Title: acbd3 Golgi resident protein GCP60, Danio rerio [ENSDARP00000062524]

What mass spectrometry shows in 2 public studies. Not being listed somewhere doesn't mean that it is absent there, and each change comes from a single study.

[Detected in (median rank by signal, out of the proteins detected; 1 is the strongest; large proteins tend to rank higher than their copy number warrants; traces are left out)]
PAC2 cells; no. 3200 of 6400 (1 study)
atrium; no. 3400 of 5300 (1 study)
ventricle; no. 3500 of 5000 (1 study)